== NDB1, External alternative NAD(P)H-ubiquinone oxidoreductase B1, mitochondrial in Arabidopsis thaliana ==

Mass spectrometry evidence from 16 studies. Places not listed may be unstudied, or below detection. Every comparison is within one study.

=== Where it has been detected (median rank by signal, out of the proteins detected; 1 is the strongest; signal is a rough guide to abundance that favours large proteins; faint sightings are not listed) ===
  rosette | rank 2000 of 4600 (2 studies, 1700 to 2200)
  root | rank 2700 of 7100 (4 studies, 1100 to 3400)
  leaf | rank 2200 of 4300 (1 study)
  leaf epidermis | rank 2200 of 3700 (1 study)
  seed | rank 3300 of 7800 (1 study)
  seedling | rank 3000 of 5400 (3 studies, 2400 to 3100)
  shoot | rank 3100 of 4800 (2 studies, 2400 to 3800)
  whole plant | rank 4300 of 7500 (2 studies, 2700 to 5900)

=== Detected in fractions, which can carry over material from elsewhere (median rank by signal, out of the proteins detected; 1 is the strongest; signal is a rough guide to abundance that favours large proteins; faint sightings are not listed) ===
  seed, polysomes | rank 820 of 5300 (1 study)
  seed, monosomes | rank 1500 of 6300 (1 study)

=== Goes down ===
  nitrogen starvation vs control with nitrogen — Arabidopsis thaliana Col-0 plants — 2.2-fold (n=4)
  nitrogen starvation vs control with nitrogen, in atg5 knockout — Arabidopsis thaliana plants — 2.5-fold (n=4)
  nitrogen starvation vs control with nitrogen, in atg7 knockout — Arabidopsis thaliana plants — 1.9-fold (n=4)

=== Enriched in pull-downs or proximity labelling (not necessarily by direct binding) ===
  IMTACT affinity-purified vs crude mitochondrial fraction, flower buds — mitochondria from flower buds of Arabidopsis thaliana expressing the IMTACT construct — 3.1-fold (n=4)